NT5C3B, 5'-nucleotidase in Canis lupus

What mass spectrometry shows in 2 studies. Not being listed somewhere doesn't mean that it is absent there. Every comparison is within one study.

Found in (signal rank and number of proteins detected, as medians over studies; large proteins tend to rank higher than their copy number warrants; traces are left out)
MDCK cells (Canis lupus familiaris with Influenza A virus)	no. 760 of 1300 (1 study)
SI-6 cells (Canis lupus familiaris with Influenza A virus)	no. 770 of 1300 (1 study)
endothelial colony-forming cells	no. 3100 of 7200 (1 study)